SOWAHD Ankyrin repeat domain-containing protein SOWAHD in Homo sapiens

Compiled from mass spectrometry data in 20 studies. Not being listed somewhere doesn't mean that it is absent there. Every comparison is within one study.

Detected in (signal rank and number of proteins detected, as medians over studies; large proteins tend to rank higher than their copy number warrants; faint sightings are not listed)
- sputum	#1800 of 2600 (1 study)
- microglia	#3400 of 7200 (1 study)
- blood neutrophils	#2700 of 4100 (3 studies, 2300 to 2800)
- jejunal enteroids	#3800 of 6700 (1 study)
- vertebra bone marrow	#3400 of 5400 (1 study)
- neutrophils	#3300 of 5000 (1 study)
- pelvis bone marrow	#3600 of 5500 (1 study)
- leukemic stem/progenitor cells	#4300 of 7800 (1 study)
- iPSC-derived macrophages	#4700 of 9100 (1 study)
- jejunal enterocytes	#4100 of 6200 (1 study)
- HEK293 cells	#6100 of 11000 (1 study)
- mobilized peripheral blood CD34+ cells	#5400 of 8300 (1 study)

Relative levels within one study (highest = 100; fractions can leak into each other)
- BT-549 cells 100, MDA-MB-468 cells 28, HCC1599 cells 27, HCC2157 cells 25, down to MDA-MB-231 cells 20
- ALL-PO cells 100, SEM cells 98, Kasumi-10 cells 94, MN-60 cells 56, down to Jurkat cells 10

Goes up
- 100 nM crenolanib vs DMSO control, in human MOLM-14 acute myeloid leukemia cells: 1.5-fold (n=3)
- DOT1L inhibitor plus EZH2 inhibitor vs DMSO, in human SU-DHL-6 diffuse large B cell lymphoma cells: 2-fold (n=4)

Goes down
- CTCF degradation by IAA (48 h) vs untreated, in human SEM B-cell acute lymphoblastic leukemia cells carrying an auxin-inducible degron on CTCF: 1.4-fold (n=3)

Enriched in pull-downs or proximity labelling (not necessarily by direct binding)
- FLAG-STREP-Elongin-C/MYC-Elongin-B pull-down vs FLAG-STREP empty vector pull-down, in anti-FLAG/STREP affinity purifications from human HEK293T cells: quantified only in Elongin-C bait (n=3)

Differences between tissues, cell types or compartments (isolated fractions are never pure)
- nucleus vs cytosol, resting cells, in Homo sapiens CD4+ T cells: 2.9-fold lower (n=3)
- membrane/organelle fraction vs cytosol, resting cells, in Homo sapiens CD4+ T cells: 2.3-fold lower (n=3)

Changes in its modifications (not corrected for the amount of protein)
- S22 phosphorylation (A6NJG2): additional 10% serum (10 min) vs untreated, in human SU-DHL-4 cells: 2.4-fold lower (n=4)
- S38 phosphorylation (A6NJG2): 8 days vs 0 min of differentiation, in human pluripotent stem cells differentiating into cerebral organoids: 1.6-fold lower (n=4)